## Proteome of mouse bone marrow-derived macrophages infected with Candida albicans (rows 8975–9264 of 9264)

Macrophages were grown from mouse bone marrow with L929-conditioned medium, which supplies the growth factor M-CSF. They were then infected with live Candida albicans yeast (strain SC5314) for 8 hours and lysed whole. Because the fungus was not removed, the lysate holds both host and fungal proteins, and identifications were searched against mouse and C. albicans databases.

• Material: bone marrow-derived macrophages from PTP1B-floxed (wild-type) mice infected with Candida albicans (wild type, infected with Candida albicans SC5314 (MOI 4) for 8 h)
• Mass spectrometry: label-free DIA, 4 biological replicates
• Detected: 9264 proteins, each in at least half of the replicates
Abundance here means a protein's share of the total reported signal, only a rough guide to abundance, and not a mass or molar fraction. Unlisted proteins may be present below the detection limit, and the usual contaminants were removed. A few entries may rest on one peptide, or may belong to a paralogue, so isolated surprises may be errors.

symbol,protein id,protein name,organism,amount (ppm),detected in
Rsbn1l,D3Z0K6,D3Z0Round spermatid basic protein 1-like,Mus musculus,0.12,4/4
orf19.9146,A0A1D8PGL4,Cation-transporting ATPase,Candida albicans,0.12,2/4
Nsmce4a,G3XA30,G3Non-structural maintenance of chromosomes element 4,Mus musculus,0.12,2/4
Eif4ebp1,Q60876,Eukaryotic translation initiation factor 4E-binding protein 1,Mus musculus,0.12,4/4
orf19.11307,A0A1D8PM45,Suppressor of lethality of KEX2 GAS1 double null mutant protein 1,Candida albicans,0.12,4/4
orf19.8157,A0A1D8PSR0,UBR-type domain-containing protein,Candida albicans,0.12,2/4
EAF6,Q59QC2,Chromatin modification-related protein EAF6,Candida albicans,0.11,3/4
orf19.9192,A0A1D8PJE3,Mak10p,Candida albicans,0.11,2/4
H2bc14,P10854,Histone H2B type 1-M,Mus musculus,0.11,3/4
MDM10,Q59LL4,Mitochondrial distribution and morphology protein 10,Candida albicans,0.11,2/4
orf19.12739,A0A1D8PF97,PH domain-containing protein,Candida albicans,0.11,4/4
orf19.3449.1,A0A1D8PPL4,Phosphatidylglycerophosphatase,Candida albicans,0.11,2/4
NGG1,Q5AI28,Histone acetyltransferase,Candida albicans,0.11,3/4
Rcl1,Q9JJT0,RNA 3'-terminal phosphate cyclase-like protein,Mus musculus,0.11,2/4
orf19.12009,A0A1D8PCP0,UBX domain-containing protein,Candida albicans,0.11,4/4
Crls1,Q80ZM8,Cardiolipin synthase (CMP-forming),Mus musculus,0.11,3/4
Pierce2,V9GXK1,Piercer of microtubule wall 2 protein,Mus musculus,0.11,3/4
Klf13,Q9JJZ6,Krueppel-like factor 13,Mus musculus,0.11,3/4
Flrt2,Q8BLU0,Leucine-rich repeat transmembrane protein FLRT2,Mus musculus,0.11,4/4
HDA1,Q5A960,Histone deacetylase HDA1,Candida albicans,0.11,4/4
Prmt6,Q6NZB1,Protein arginine N-methyltransferase 6,Mus musculus,0.11,2/4
AXL2,A0A1D8PM01,Axl2p,Candida albicans,0.11,4/4
Ebi3,O35228,Interleukin-27 subunit beta,Mus musculus,0.11,4/4
Plekhg3,Q4VAC9,Pleckstrin homology domain-containing family G member 3,Mus musculus,0.11,3/4
Angptl2,Q9R045,Angiopoietin-related protein 2,Mus musculus,0.11,2/4
Sde2,Q8K1J5,Splicing regulator SDE2,Mus musculus,0.11,4/4
Gle1,Q8R322,mRNA export factor GLE1,Mus musculus,0.11,2/4
Slc35a1,Q61420,CMP-sialic acid transporter,Mus musculus,0.1,3/4
FIP1,Q5AGC1,Pre-mRNA polyadenylation factor FIP1,Candida albicans,0.1,4/4
Amy1/Amy2a5,P00687,Alpha-amylase 1,Mus musculus,0.1,2/4
Surf2,P09926,Surfeit locus protein 2,Mus musculus,0.1,4/4
Ddx55,Q6ZPL9,ATP-dependent RNA helicase DDX55,Mus musculus,0.1,4/4
Kbtbd2,G3X9X1,Kelch repeat and BTB domain-containing protein 2,Mus musculus,0.1,2/4
MBP1,A0A1D8PJV0,Transcription factor,Candida albicans,0.1,4/4
Hdac9/Hdac5,Q99N13,Histone deacetylase 9,Mus musculus,0.1,2/4
Rex1bd,Q9CYZ6,Required for excision 1-B domain-containing protein,Mus musculus,0.1,4/4
PKH2,Q5A3P6,Serine/threonine-protein kinase PKH2,Candida albicans,0.1,3/4
orf19.7615,A0A1D8PU84,Trafficking protein particle complex subunit,Candida albicans,0.1,2/4
Pnpla8,Q8K1N1,Calcium-independent phospholipase A2-gamma,Mus musculus,0.1,3/4
Cdk12,Q14AX6,Cyclin-dependent kinase 12,Mus musculus,0.1,3/4
Sft2d3,Q9CSV6,Vesicle transport protein SFT2C,Mus musculus,0.1,3/4
orf19.10497,A0A1D8PCV3,mRNA splicing protein,Candida albicans,0.1,3/4
Pnkd,Q69ZP3,Probable thioesterase PNKD,Mus musculus,0.1,4/4
orf19.8547,A0A1D8PMY6,Phospholipid-transporting ATPase,Candida albicans,0.1,4/4
Rab27b,Q99P58,Ras-related protein Rab-27B,Mus musculus,0.099,2/4
Ccdc91,Q9D8L5,Coiled-coil domain-containing protein 91,Mus musculus,0.099,3/4
Actr8,Q8R2S9,Actin-related protein 8,Mus musculus,0.099,3/4
Gabpb1,Q00420,GA-binding protein subunit beta-1,Mus musculus,0.098,4/4
orf19.10409,A0A1D8PML6,Protein AFG1,Candida albicans,0.098,4/4
PTH1,A0A1D8PND1,"Phosphatidate cytidylyltransferase, mitochondrial",Candida albicans,0.098,4/4
BNI4,A0A1D8PD43,Bni4p,Candida albicans,0.097,4/4
Hspg2,Q05793,Basement membrane-specific heparan sulfate proteoglycan core protein,Mus musculus,0.097,3/4
Ccdc117,Q6PB51,Coiled-coil domain-containing protein 117,Mus musculus,0.096,2/4
orf19.7316,A0A1D8PTW1,Phytanoyl-CoA dioxygenase,Candida albicans,0.095,2/4
BTS1,A0A1D8PNS6,Farnesyltranstransferase,Candida albicans,0.095,4/4
Tomm6,Q9CQN3,Mitochondrial import receptor subunit TOM6 homolog,Mus musculus,0.095,2/4
Acsf3,Q3URE1,"Malonate--CoA ligase ACSF3, mitochondrial",Mus musculus,0.095,2/4
Uqcc5,Q8C1Q6,Ubiquinol-cytochrome c reductase complex assembly factor 5,Mus musculus,0.095,4/4
HST2,Q5A985,NAD-dependent protein deacetylase HST2,Candida albicans,0.094,3/4
Morc2a,Q69ZX6,ATPase MORC2A,Mus musculus,0.094,2/4
Khdc4,Q3TCX3,KH homology domain-containing protein 4,Mus musculus,0.094,2/4
ARH2,A0A1D8PH88,NADPH-adrenodoxin reductase,Candida albicans,0.094,2/4
Znf143,O70230,Zinc finger protein 143,Mus musculus,0.093,3/4
Dhx8,A2A4P0,ATP-dependent RNA helicase DHX8,Mus musculus,0.092,4/4
MSU1,A0A1D8PI61,Msu1p,Candida albicans,0.091,4/4
P3h1,Q3V1T4,Prolyl 3-hydroxylase 1,Mus musculus,0.091,4/4
Stk25,Q9Z2W1,Serine/threonine-protein kinase 25,Mus musculus,0.091,4/4
Arel1,Q8CHG5,Apoptosis-resistant E3 ubiquitin protein ligase 1,Mus musculus,0.09,4/4
SEN15,A0A1D8PD63,Sen15p,Candida albicans,0.09,4/4
orf19.9946,Q59UF6,tRNA(Phe) 7-[(3-amino-3-carboxypropyl)-4-demethylwyosine(37)-N(4)]-methyltransferase,Candida albicans,0.09,2/4
SUA71,Q5AHZ3,Transcription factor TFIIB,Candida albicans,0.089,4/4
orf19.5692,A0A1D8PMT3,Anaphase-promoting complex subunit 4,Candida albicans,0.088,2/4
Kif13a,Q9EQW7,Kinesin-like protein KIF13A,Mus musculus,0.088,4/4
orf19.9953,A0A1D8PSE8,glutamate--tRNA ligase,Candida albicans,0.087,3/4
orf19.8795,Q59RK0,MHD domain-containing protein,Candida albicans,0.087,3/4
CTF1,A0A1D8PGH7,Ctf1p,Candida albicans,0.087,4/4
Btbd9,Q8C726,BTB/POZ domain-containing protein 9,Mus musculus,0.086,3/4
Arl14ep,Q8BIX3,ARL14 effector protein,Mus musculus,0.086,4/4
Cnnm4,Q69ZF7,Metal transporter CNNM4,Mus musculus,0.086,4/4
PIN4,A0A1D8PRZ6,Pin4p,Candida albicans,0.085,2/4
Reep6,Q9JM62,Receptor expression-enhancing protein 6,Mus musculus,0.085,3/4
YMC2,A0A1D8PED5,Mitochondrial thiamine pyrophosphate carrier 1,Candida albicans,0.085,2/4
Wdr73,Q9CWR1,Integrator complex assembly factor WDR73,Mus musculus,0.085,3/4
Serinc3,Q9QZI9,Serine incorporator 3,Mus musculus,0.084,2/4
ALR1,A0A1D8PJF5,Mg(2+) transporter,Candida albicans,0.084,2/4
Spg7,Q3ULF4,Mitochondrial inner membrane m-AAA protease component paraplegin,Mus musculus,0.084,3/4
Thbs4,Q9Z1T2,Thrombospondin-4,Mus musculus,0.084,2/4
PRP8,Q5A322,U4/U6-U5 snRNP complex subunit,Candida albicans,0.083,3/4
HWP1,P46593,Hyphal wall protein 1,Candida albicans,0.083,3/4
orf19.7096,A0A1D8PQJ3,FAS1 domain-containing protein,Candida albicans,0.083,3/4
Shq1,Q7TMX5,Protein SHQ1 homolog,Mus musculus,0.082,3/4
Ing1,Q9QXV3,Inhibitor of growth protein 1,Mus musculus,0.082,4/4
RIM20,Q9UW12,pH-response regulator protein palA/RIM20,Candida albicans,0.081,2/4
Dgkh,D3YXJ0,Diacylglycerol kinase eta,Mus musculus,0.08,2/4
PCL7,A0A1D8PDW6,Pcl7p,Candida albicans,0.08,2/4
Mcfd2,Q8K5B2,Multiple coagulation factor deficiency protein 2 homolog,Mus musculus,0.08,2/4
Irf7,P70434,Interferon regulatory factor 7,Mus musculus,0.08,3/4
Rb1cc1,Q9ESK9,RB1-inducible coiled-coil protein 1,Mus musculus,0.08,3/4
Rbm38,Q62176,RNA-binding protein 38,Mus musculus,0.079,3/4
Nol8,Q3UHX0,Nucleolar protein 8,Mus musculus,0.079,4/4
Pphln1,Q8K2H1,Periphilin-1,Mus musculus,0.078,4/4
Tmem260,Q8BMD6,Protein O-mannosyl-transferase TMEM260,Mus musculus,0.078,4/4
Bub1,O08901,Mitotic checkpoint serine/threonine-protein kinase BUB1,Mus musculus,0.078,3/4
Mettl3,Q8C3P7,N(6)-adenosine-methyltransferase catalytic subunit METTL3,Mus musculus,0.078,4/4
Ints15,Q8BGA7,Integrator complex subunit 15,Mus musculus,0.078,4/4
Alg14,Q9D081,UDP-N-acetylglucosamine transferase subunit ALG14,Mus musculus,0.077,4/4
B3glct,Q8BHT6,"Beta-1,3-glucosyltransferase",Mus musculus,0.077,3/4
orf19.7497,A0A1D8PRP1,Cullin,Candida albicans,0.077,3/4
EBP7,Q5A0J5,Ebp7p,Candida albicans,0.077,4/4
orf19.7823,A0A1D8PH77,Cell division control protein 14,Candida albicans,0.077,2/4
MET18,A0A1D8PJ95,MMS19 nucleotide excision repair protein,Candida albicans,0.076,3/4
Dis3l,Q8C0S1,DIS3-like exonuclease 1,Mus musculus,0.075,2/4
Thg1l,Q9CY52,Probable tRNA(His) guanylyltransferase,Mus musculus,0.075,4/4
orf19.3577.1,A0A1D8PHE3,"Cx9C motif-containing protein 4, mitochondrial",Candida albicans,0.075,2/4
Slc25a15,Q9WVD5,Mitochondrial ornithine transporter 1,Mus musculus,0.074,2/4
Lztr1,Q9CQ33,Leucine-zipper-like transcriptional regulator 1,Mus musculus,0.074,2/4
orf19.11740,Q5AGB5,Uncharacterized protein,Candida albicans,0.074,4/4
Trmt44,Q9D2Q2,Probable tRNA (uracil-O(2)-)-methyltransferase,Mus musculus,0.074,2/4
Arhgap21,Q6DFV3,Rho GTPase-activating protein 21,Mus musculus,0.074,3/4
Cep192,E9Q4Y4,E9Q4Centrosomal protein 192,Mus musculus,0.074,2/4
VAM3,A0A1D8PK25,SNAP receptor,Candida albicans,0.073,3/4
Rnf19b,A2A7Q9,E3 ubiquitin-protein ligase RNF19B,Mus musculus,0.073,2/4
Mettl25,Q6NXH8,Probable methyltransferase-like protein 25,Mus musculus,0.072,2/4
Ttc17,E9PVB5,Tetratricopeptide repeat protein 17,Mus musculus,0.072,4/4
BET2,A0A1D8PU24,Geranylgeranyl transferase type-2 subunit beta,Candida albicans,0.072,2/4
orf19.13963,Q59PS2,Protein YIF1,Candida albicans,0.072,3/4
Fam219b,Q14DQ1,Protein FAM219B,Mus musculus,0.072,2/4
PRP5,Q5ADL0,Pre-mRNA-processing ATP-dependent RNA helicase PRP5,Candida albicans,0.071,4/4
orf19.12802,Q5A5Q7,Calcineurin-like phosphoesterase domain-containing protein,Candida albicans,0.07,2/4
Tmem201,A2A8U2,Transmembrane protein 201,Mus musculus,0.07,3/4
Otud5,Q3U2S4,OTU domain-containing protein 5,Mus musculus,0.068,3/4
Dhdds,Q99KU1,Dehydrodolichyl diphosphate synthase complex subunit Dhdds,Mus musculus,0.067,3/4
Rcbtb1,Q6NXM2,RCC1 and BTB domain-containing protein 1,Mus musculus,0.067,2/4
Noa1,Q9JJG9,Nitric oxide-associated protein 1,Mus musculus,0.066,2/4
IRC6,Q59P96,Increased recombination centers protein 6,Candida albicans,0.066,4/4
RAD53,A0A1D8PJZ1,Serine/threonine-protein kinase RAD53,Candida albicans,0.065,4/4
orf19.10565,A0A1D8PD21,PH domain-containing protein,Candida albicans,0.064,3/4
Ankh,Q9JHZ2,Mineralization regulator ANKH,Mus musculus,0.064,4/4
HIP1,A0A1D8PN88,Amino-acid permease GAP3,Candida albicans,0.064,2/4
Dop1a,Q8BL99,Protein DOP1A,Mus musculus,0.064,4/4
Carmil1,Q6EDY6,F-actin-uncapping protein LRRC16A,Mus musculus,0.064,3/4
Ccnc,Q62447,Cyclin-C,Mus musculus,0.063,3/4
orf19.13676,Q59N30,Pseudouridine synthase,Candida albicans,0.062,3/4
orf19.11866,A0A1D8PSG8,Bromodomain associated domain-containing protein,Candida albicans,0.061,2/4
Fbln2,P37889,Fibulin-2,Mus musculus,0.061,4/4
Usp34,Q6ZQ93,Ubiquitin carboxyl-terminal hydrolase 34,Mus musculus,0.06,2/4
Slc5a3,Q9JKZ2,Sodium/myo-inositol cotransporter,Mus musculus,0.06,2/4
Mlh1,Q9JK91,DNA mismatch repair protein Mlh1,Mus musculus,0.06,3/4
Plxna2,P70207,Plexin-A2,Mus musculus,0.06,2/4
orf19.9446,Q59U61,Putative carboxylic ester hydrolase,Candida albicans,0.057,3/4
Nckap1,P28660,Nck-associated protein 1,Mus musculus,0.057,3/4
Lrrk1,Q3UHC2,Leucine-rich repeat serine/threonine-protein kinase 1,Mus musculus,0.056,2/4
Slc8b1,Q925Q3,Mitochondrial sodium/calcium exchanger protein,Mus musculus,0.055,3/4
Pak4,Q8BTW9,Serine/threonine-protein kinase PAK 4,Mus musculus,0.055,4/4
orf19.8961,A0A1D8PIJ4,VHS domain-containing protein,Candida albicans,0.055,2/4
Tmem222,Q8BVA2,Transmembrane protein 222,Mus musculus,0.054,2/4
RTT102,Q5AAW4,Uncharacterized protein,Candida albicans,0.054,2/4
orf19.10143,Q5A954,C2H2-type domain-containing protein,Candida albicans,0.054,2/4
R3hcc1l,Q8BJM3,Coiled-coil domain-containing protein R3HCC1L,Mus musculus,0.054,4/4
Parp2,O88554,Poly [ADP-ribose] polymerase 2,Mus musculus,0.053,4/4
Krcc1,Q99JT5,Lysine-rich coiled-coil protein 1,Mus musculus,0.053,4/4
orf19.12825,A0A1D8PIS7,tRNA methylation protein,Candida albicans,0.053,2/4
GLN3,A0A1D8PNX9,Nitrogen-responsive transcriptional regulator,Candida albicans,0.053,2/4
Chtf18,Q8BIW9,Chromosome transmission fidelity protein 18 homolog,Mus musculus,0.052,4/4
orf19.7079,A0A1D8PQK0,DH domain-containing protein,Candida albicans,0.051,2/4
orf19.10627,A0A1D8PMQ7,Uncharacterized protein,Candida albicans,0.051,4/4
Trmt11,Q9CWH5,tRNA (guanine(10)-N(2))-methyltransferase TRMT11,Mus musculus,0.051,2/4
Asb3,Q9WV72,Ankyrin repeat and SOCS box protein 3,Mus musculus,0.05,3/4
Polr3d,Q91WD1,DNA-directed RNA polymerase III subunit RPC4,Mus musculus,0.05,4/4
Dpcd,Q8BPA8,Protein DPCD,Mus musculus,0.05,4/4
Wrn,O09053,Bifunctional 3'-5' exonuclease/ATP-dependent helicase WRN,Mus musculus,0.05,2/4
Rbmx2,Q8R0F5,"RNA-binding motif protein, X-linked 2",Mus musculus,0.05,4/4
orf19.10657,A0A1D8PHR7,NADH dehydrogenase [ubiquinone] 1 alpha subcomplex assembly factor 3,Candida albicans,0.049,3/4
Nostrin,Q6WKZ7,Nostrin,Mus musculus,0.049,3/4
Vegfa,Q00731,"Vascular endothelial growth factor A, long form",Mus musculus,0.049,4/4
Taf5,Q8C092,Transcription initiation factor TFIID subunit 5,Mus musculus,0.049,2/4
GPI8,Q59PU4,GPI-anchor transamidase,Candida albicans,0.048,2/4
orf19.8004,A0A1D8PL00,Gamma-glutamylcyclotransferase,Candida albicans,0.047,3/4
orf19.7458,A0A1D8PKK2,Uncharacterized protein,Candida albicans,0.047,3/4
Ppp1r3d,A2AJW4,A2Protein phosphatase 1 regulatory subunit,Mus musculus,0.047,2/4
Laptm5,Q61168,Lysosomal-associated transmembrane protein 5,Mus musculus,0.047,4/4
CLG1,Q59RN8,Clg1p,Candida albicans,0.046,4/4
Oxnad1,Q8VE38,Oxidoreductase NAD-binding domain-containing protein 1,Mus musculus,0.046,3/4
H2bc3,Q64475,Histone H2B type 1-B,Mus musculus,0.046,2/4
Med31,Q9CXU1,Mediator of RNA polymerase II transcription subunit 31,Mus musculus,0.046,4/4
Kansl3,A2RSY1,KAT8 regulatory NSL complex subunit 3,Mus musculus,0.044,2/4
Men1,O88559,Menin,Mus musculus,0.044,4/4
Ss18,Q62280,Protein SSXT,Mus musculus,0.044,3/4
Gtpbp2,Q3UJK4,GTP-binding protein 2,Mus musculus,0.044,4/4
Slc67a1,Q78KK3,Solute carrier family 22 member 18,Mus musculus,0.044,4/4
Ttc5,Q99LG4,Tetratricopeptide repeat protein 5,Mus musculus,0.043,4/4
PEX6,Q59ZE6,AAA family ATPase peroxin 6,Candida albicans,0.043,4/4
FUN31,A0A1D8PKQ6,Serine/threonine protein kinase,Candida albicans,0.043,2/4
Stk16,O88697,Serine/threonine-protein kinase 16,Mus musculus,0.042,2/4
SAK1,Q5A650,Serine/threonine protein kinase,Candida albicans,0.042,2/4
orf19.9558,A0A1D8PGA1,Vacuolar protein sorting-associated protein 54,Candida albicans,0.041,2/4
Fanci,Q8K368,Fanconi anemia group I protein homolog,Mus musculus,0.041,2/4
orf19.10595,A0A1D8PMT0,Putative lipid phosphatase,Candida albicans,0.04,3/4
orf19.12210,A0A1D8PEI3,U2 snRNP complex subunit,Candida albicans,0.04,2/4
Mlxip,Q2VPU4,MLX-interacting protein,Mus musculus,0.04,3/4
Pex10,B1AUE5,Peroxisome biogenesis factor 10,Mus musculus,0.04,3/4
SEF2,A0A1D8PN80,Sef2p,Candida albicans,0.039,2/4
SFL2,Q5AK51,Transcription factor SFL2,Candida albicans,0.039,2/4
FLO8,Q59QW5,Transcriptional regulator of filamentous growth FLO8,Candida albicans,0.039,2/4
Spty2d1,Q68FG3,Protein SPT2 homolog,Mus musculus,0.039,2/4
TES15,Q59MF3,Tes15p,Candida albicans,0.039,4/4
orf19.9417,Q59U90,SH3 domain-containing protein,Candida albicans,0.038,3/4
Hif1an,Q8BLR9,Hypoxia-inducible factor 1-alpha inhibitor,Mus musculus,0.038,2/4
orf19.9024,Q5ALX7,Cyanamide hydratase,Candida albicans,0.038,2/4
Spen,Q62504,Msx2-interacting protein,Mus musculus,0.037,2/4
NDC80,Q5A216,Probable kinetochore protein NDC80,Candida albicans,0.036,3/4
Klhdc10,Q6PAR0,Kelch domain-containing protein 10,Mus musculus,0.036,2/4
Smarcd1,Q61466,SWI/SNF-related matrix-associated actin-dependent regulator of chromatin subfamily D member 1,Mus musculus,0.036,2/4
orf19.11848,A0A1D8PSK8,Domain of unknown function at the cortex 1 domain-containing protein,Candida albicans,0.035,3/4
Haus3,Q8QZX2,HAUS augmin-like complex subunit 3,Mus musculus,0.035,2/4
Tnrc6c,Q3UHC0,Trinucleotide repeat-containing gene 6C protein,Mus musculus,0.035,2/4
orf19.13246,Q5A0I7,Putative hydrolase,Candida albicans,0.035,2/4
Tbc1d14,Q8CGA2,TBC1 domain family member 14,Mus musculus,0.033,2/4
Wac,Q924H7,WW domain-containing adapter protein with coiled-coil,Mus musculus,0.033,4/4
EAF3,Q59K07,Chromatin modification-related protein EAF3,Candida albicans,0.033,3/4
Abl2,Q4JIM5,Tyrosine-protein kinase ABL2,Mus musculus,0.033,2/4
Shfl,Q8CAK3,Shiftless antiviral inhibitor of ribosomal frameshifting protein homolog,Mus musculus,0.033,4/4
Elf1,Q60775,ETS-related transcription factor Elf-1,Mus musculus,0.033,4/4
orf19.10812,Q5A932,CBM21 domain-containing protein,Candida albicans,0.033,2/4
Dnajc12,Q9R022,DnaJ homolog subfamily C member 12,Mus musculus,0.032,4/4
CUP2,Q5AKX6,Cup2p,Candida albicans,0.032,3/4
orf19.10973,A0A1D8PPV3,Uncharacterized protein,Candida albicans,0.032,2/4
Q8K207,Q8K207,Uncharacterized protein C1orf21 homolog,Mus musculus,0.031,3/4
Rcor3,Q6PGA0,REST corepressor 3,Mus musculus,0.031,3/4
orf19.7101,A0A1D8PQI3,Telomere length regulation protein conserved domain-containing protein,Candida albicans,0.031,4/4
Jag1,Q9QXX0,Protein jagged-1,Mus musculus,0.03,4/4
Med6,Q921D4,Mediator of RNA polymerase II transcription subunit 6,Mus musculus,0.03,4/4
Smox,Q99K82,Spermine oxidase,Mus musculus,0.03,4/4
orf19.9549,A0A1D8PGE2,Transcription factor IIIC 90kDa subunit N-terminal domain-containing protein,Candida albicans,0.029,2/4
Cep43,Q66JX5,Centrosomal protein 43,Mus musculus,0.029,2/4
orf19.8014,A0A1D8PEB3,WD_REPEATS_REGION domain-containing protein,Candida albicans,0.028,2/4
orf19.68.2,A0A1D8PFE2,Ribonuclease P,Candida albicans,0.028,2/4
Dcp2,Q9CYC6,m7GpppN-mRNA hydrolase,Mus musculus,0.028,2/4
orf19.5680,A0A1D8PMV1,UspA domain-containing protein,Candida albicans,0.026,2/4
orf19.10246,A0A1D8PLM0,Beclin 1,Candida albicans,0.026,3/4
Zfp36l1,P23950,mRNA decay activator protein ZFP36L1,Mus musculus,0.025,2/4
Tmem143,Q8VD26,Transmembrane protein 143,Mus musculus,0.025,3/4
Spats2,Q8K1N4,Spermatogenesis-associated serine-rich protein 2,Mus musculus,0.025,4/4
orf19.9927,A0A1D8PSF1,Zinc finger C2HC5-type domain-containing protein,Candida albicans,0.025,2/4
Smim26,Q3V460,"Q3Gene model 561, (NCBI)",Mus musculus,0.025,3/4
Trim13,Q9CYB0,E3 ubiquitin-protein ligase TRIM13,Mus musculus,0.025,2/4
orf19.4593.1,A0A1D8PLE7,Complex 1 LYR protein domain-containing protein,Candida albicans,0.024,2/4
Evi5,P97366,Ecotropic viral integration site 5 protein,Mus musculus,0.024,2/4
Radx,Q8C779,RPA-related protein RADX,Mus musculus,0.023,3/4
Prr12,E9PYL2,Proline-rich protein 12,Mus musculus,0.023,2/4
orf19.7406,A0A1D8PKK5,Uncharacterized protein,Candida albicans,0.022,2/4
orf19.7426,A0A1D8PKN1,Dolichyl-diphosphooligosaccharide--protein glycotransferase,Candida albicans,0.022,2/4
orf19.8889,A0A1D8PLW5,Uncharacterized protein,Candida albicans,0.022,2/4
TCO89,A0A1D8PDD8,Tco89p,Candida albicans,0.022,3/4
Banp,Q8VBU8,Protein BANP,Mus musculus,0.022,3/4
Scnm1,Q8K136,Sodium channel modifier 1,Mus musculus,0.021,2/4
Gstm4,Q8R5I6,Glutathione S-transferase Mu 4,Mus musculus,0.021,2/4
Usp36,B1AQJ2,Ubiquitin carboxyl-terminal hydrolase 36,Mus musculus,0.02,3/4
Gpcpd1,Q8C0L9,Glycerophosphocholine phosphodiesterase GPCPD1,Mus musculus,0.019,2/4
Tgs1,Q923W1,Trimethylguanosine synthase,Mus musculus,0.019,2/4
Rsbn1,Q80T69,Lysine-specific demethylase 9,Mus musculus,0.017,2/4
Khnyn,Q80U38,Protein KHNYN,Mus musculus,0.017,3/4
orf19.13615,A0A1D8PDX3,Uncharacterized protein,Candida albicans,0.016,2/4
Tceal8,Q9CZY2,Transcription elongation factor A protein-like 8,Mus musculus,0.016,3/4
Paqr4,Q9JJE4,Progestin and adipoQ receptor family member 4,Mus musculus,0.015,2/4
Maged1,Q9QYH6,Melanoma-associated antigen D1,Mus musculus,0.014,2/4
ISA1,Q5AC29,Fe-binding Fe/S cluster assembly protein,Candida albicans,0.014,4/4
MSS2,A0A1D8PP45,Uncharacterized protein,Candida albicans,0.014,2/4
ABZ1,A0A1D8PMB0,aminodeoxychorismate synthase,Candida albicans,0.014,2/4
orf19.8600,A0A1D8PEU5,Fibronectin type-III domain-containing protein,Candida albicans,0.014,2/4
UBI4,Q5ADS0,Polyubiquitin,Candida albicans,0.014,2/4
BIO3,Q5A975,Adenosylmethionine-8-amino-7-oxononanoate transaminase,Candida albicans,0.013,2/4
orf19.8365,A0A1D8PM89,Uncharacterized protein,Candida albicans,0.012,4/4
Alox5,P48999,Polyunsaturated fatty acid 5-lipoxygenase,Mus musculus,0.012,2/4
orf19.13813,Q5AH78,Iron-sulfur cluster assembly protein,Candida albicans,0.012,3/4
orf19.11901,A0A1D8PE20,VASt domain-containing protein,Candida albicans,0.011,2/4
orf19.9996,A0A1D8PDN5,Uncharacterized protein,Candida albicans,0.011,3/4
orf19.11422,A0A1D8PNZ6,Uncharacterized protein,Candida albicans,0.011,3/4
Usp33,Q8R5K2,Ubiquitin carboxyl-terminal hydrolase 33,Mus musculus,0.01,2/4
Apba1,B2RUJ5,Amyloid-beta A4 precursor protein-binding family A member 1,Mus musculus,0.01,3/4
orf19.9935,A0A1D8PSD9,J protein JJJ1,Candida albicans,0.0094,2/4
APM4,Q5A2L1,Apm4p,Candida albicans,0.0087,2/4
orf19.13814,Q5AH77,Uncharacterized protein,Candida albicans,0.0079,2/4
Foxj3,Q8BUR3,Forkhead box protein J3,Mus musculus,0.0078,2/4
orf19.1409.2,A0A1D8PM30,Uncharacterized protein,Candida albicans,0.0067,3/4
Smg7,Q5RJH6,Nonsense-mediated mRNA decay factor SMG7,Mus musculus,0.0064,2/4
Itgb7,P26011,Integrin beta-7,Mus musculus,0.0056,2/4
Sacs,Q9JLC8,Sacsin,Mus musculus,0.0042,2/4
Rnpc3,Q3UZ01,RNA-binding region-containing protein 3,Mus musculus,0.004,2/4
Zfhx3,Q61329,Zinc finger homeobox protein 3,Mus musculus,0.004,2/4